# Disease resistance R13L4/SHOC-2-like LRR domain-containing protein (CELE_ZK546.2) in Caenorhabditis elegans [Q23526]

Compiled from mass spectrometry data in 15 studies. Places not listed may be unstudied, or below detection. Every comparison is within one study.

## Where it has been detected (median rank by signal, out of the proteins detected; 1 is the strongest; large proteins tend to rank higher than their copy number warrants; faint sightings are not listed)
whole animal	#1800 of 5000 (3 studies, 1700 to 2800)
whole organism	#1800 of 3800 (5 studies, 1500 to 2600)
young adult	#2300 of 5200 (2 studies, 1600 to 3000)
whole body	#2400 of 5100 (4 studies, 1500 to 3100)

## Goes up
added Sip1 vs no added chaperone — insoluble fraction of lysate from non-synchronized hsp-17 deletion Caenorhabditis elegans heated at 37 °C — 4.7-fold (n=4)

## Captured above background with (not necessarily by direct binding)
Sip1 pull-down vs pre-immune serum control, at 20 °C — antiserum co-immunoprecipitations from lysate of mixed-stage Caenorhabditis elegans worms — 2.6-fold (n=3)
Hsp16.2 pull-down vs pre-immune serum control, at 20 °C — antiserum co-immunoprecipitations from lysate of mixed-stage Caenorhabditis elegans worms — 4.3-fold (n=3)